**Actr5, Actin-related protein 5 in Mus musculus [Q80US4]**

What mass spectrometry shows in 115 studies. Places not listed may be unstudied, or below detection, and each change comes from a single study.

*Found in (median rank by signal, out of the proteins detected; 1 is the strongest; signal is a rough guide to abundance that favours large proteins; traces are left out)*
adipose tissue; no. 630 of 6500 (1 study)
neuroblastoma tumor; no. 2300 of 8200 (2 studies, 290 to 4300)
MIN6 cells; no. 2300 of 8300 (1 study)
femur; no. 2200 of 6200 (1 study)
pelvis; no. 2200 of 6100 (1 study)
hepatoma cells; no. 2700 of 8600 (1 study)
induced regulatory T cells; no. 1800 of 3800 (1 study)
round spermatids; no. 2500 of 7000 (1 study)
forearm bone; no. 2400 of 6400 (1 study)
cytotoxic T cells; no. 2800 of 6800 (3 studies, 2500 to 3100)
activated CD4+ T cells; no. 2500 of 4600 (2 studies, 2400 to 2500)
mini-oocytes; no. 2900 of 6000 (1 study)
pluripotent stem cells; no. 3200 of 7000 (1 study)
activated B cells; no. 3600 of 7800 (2 studies, 3400 to 3700)
retina; no. 3300 of 6500 (2 studies, 2100 to 4400)
blood basophils; no. 2500 of 3700 (1 study)
blood progenitor cells; no. 3800 of 8300 (1 study)
retinal progenitor cells; no. 2900 of 4700 (1 study)
embryonic stem cells; no. 3300 of 6100 (11 studies, middle half 2400 to 3800)
spermatogonia; no. 3600 of 7300 (1 study)
microglia; no. 3600 of 7000 (5 studies, 3000 to 5100)
B cells; no. 3500 of 6800 (2 studies, 3000 to 4100)
spleen B cells; no. 3300 of 5900 (2 studies, 3100 to 3500)
skeletal muscle; no. 3400 of 5900 (2 studies, 1300 to 5400)
AML cells; no. 3300 of 5600 (1 study)
spermatocytes; no. 3700 of 7000 (1 study)
immortalized bone marrow-derived macrophages; no. 3300 of 5100 (1 study)
CD4+ T cells; no. 3900 of 7100 (6 studies, 3000 to 4300)
head; no. 3500 of 5800 (1 study)
CD8+ T cells; no. 3800 of 6800 (10 studies, middle half 3400 to 3900)
colon epithelium (Mus musculus with Citrobacter rodentium); no. 3700 of 6300 (1 study)
BMA3.1A7 cells; no. 3500 of 5500 (1 study)
T cells; no. 3900 of 6800 (2 studies, 3500 to 4300)
embryo; no. 3600 of 5700 (1 study)
Th2 cells; no. 4000 of 7200 (2 studies, 4000 to 4100)
Neuro-2a cells; no. 4100 of 7200 (2 studies, 3400 to 4800)
intestinal epithelial cells; no. 4200 of 7300 (1 study)
CGR8 cells; no. 3900 of 6000 (1 study)
B16-F10 cells; no. 4400 of 7400 (1 study)
mIMCD3 cells; no. 3800 of 5400 (1 study)
IMG microglial cells; no. 4600 of 7700 (2 studies, 4500 to 4600)
testis; no. 5100 of 9500 (2 studies, 4100 to 6100)
BV-2 cells; no. 4200 of 6200 (3 studies, 2700 to 4400)
ML-1 cells; no. 4400 of 7000 (1 study)
lung; no. 5300 of 9700 (1 study)
blood myeloid cells; no. 4200 of 6000 (1 study)
embryonic fibroblasts; no. 4900 of 8000 (6 studies, 3400 to 5700)
thymus; no. 4900 of 7900 (2 studies, 4600 to 5200)
liver; no. 4400 of 6400 (5 studies, 550 to 7000)
mast cells; no. 4500 of 6600 (1 study)
spleen; no. 5100 of 8300 (1 study)
NIH-3T3 cells; no. 4700 of 6800 (1 study)
lymph node T cells; no. 4800 of 7000 (1 study)
spinal cord macrophages; no. 5300 of 8400 (1 study)
embryo head; no. 5000 of 7400 (1 study)
colon; no. 5600 of 8800 (1 study)
ovary; no. 5400 of 7900 (1 study)
primary neurons; no. 6300 of 9200 (1 study)
glomeruli; no. 6800 of 9700 (1 study)
kidney; no. 7200 of 11000 (1 study)

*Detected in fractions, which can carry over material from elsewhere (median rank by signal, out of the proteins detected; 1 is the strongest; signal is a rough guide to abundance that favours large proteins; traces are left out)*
embryonic stem cells, mitotic chromosomes; no. 750 of 3100 (1 study)
GT1-7 cells, light organelle pellet; no. 840 of 3500 (1 study)
embryonic stem cells, nucleus; no. 1900 of 6700 (1 study)

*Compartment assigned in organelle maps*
nuclear chromatin; E14TG2a cells
chromatin; E14TG2a cells

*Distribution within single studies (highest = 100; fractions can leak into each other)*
morula 100, 8-cell embryo 62, blastocyst 53, 4-cell embryo 52, down to late 2-cell embryo 20
microglia 100, BV-2 cells 33, cultured microglia 17
cerebellum 100, cerebral cortex 51, hippocampus 35
fractions of neural stem cells: nucleus 100, cytosol 53, whole 40

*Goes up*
rapamycin vs no rapamycin, both with anti-IgM + anti-CD40 + IL-4, in primary B cells from mouse lymph nodes, activated in culture: 1.5x (n=3)
ZNG1 mutant vs wild type, both with Beng50, in cultured mouse cells with mutant ZNG1 vs cultured mouse cells with wild-type ZNG1: 1.7x (n=4)
serum/LIF steady state vs 2iL ground state, in mouse E14Tg2a embryonic stem cells: quantified only in SL steady state (n=3)
LPS (24 h) vs untreated, in immortalized mouse macrophages (wild type): 2.2x (n=3)
hepatocyte-specific Atg7 knockout vs control, in cytoplasmic fraction of livers from 3-month-old C57BL/6 mice: 3.6x
early pachytene vs zygotene spermatocytes, in sorted male germ cells from mouse testis: 1.6x (n=3)
cold (5 °C) vs thermoneutral (30 °C), 3 weeks, in subcutaneous white adipose tissue of male C57BL/6J mice: 1.7x (n=5)

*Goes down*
activated vs naive, in primary B cells from mouse lymph nodes: 2.1x (n=3)
anti-CD40 + IL-4 (40 h) vs naive, in B cells purified from lymph nodes of adult C57BL/6 mice: 1.9x (n=3)
anti-IgM (40 h) vs naive, in B cells purified from lymph nodes of adult C57BL/6 mice: 1.5x (n=3)
anti-IgM + anti-CD40 (40 h) vs naive, in B cells purified from lymph nodes of adult C57BL/6 mice: 1.7x (n=3)
anti-IgM + anti-CD40 + IL-4 (40 h) vs naive, in B cells purified from lymph nodes of adult C57BL/6 mice: 1.5x (n=3)
6-AN/Cys@ZIF-8 (24 h) vs untreated, in mouse Hepa1-6 hepatoma cells: 1.7x (n=4)
4 weeks vs 1 week of age, in kidney of C57BL/6J mice: 2x (n=10)
p62 T352A knock-in vs p62 wild type, both with hepatocyte Atg7 knockout, in cytoplasmic fraction of livers from 3-month-old C57BL/6 mice: 3.4x

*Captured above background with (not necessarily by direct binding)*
flow-sorted mitotic chromosomes vs mitotic lysate pellet, in mitotic lysate pellet of metaphase-arrested mouse E14Tg2a embryonic stem cells: 4.3x (n=3)
anti-PER2 immunoprecipitation from wild-type vs Per1/2 knockout extract, in immunoprecipitates from liver nuclear extracts of mice: 2.3x (n=2)

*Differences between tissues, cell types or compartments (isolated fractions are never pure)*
nucleus vs whole cell input, in mouse neural stem cells: 2.5x higher (n=4)
nucleus vs cytosol, in mouse neural stem cells: 1.8x higher (n=4)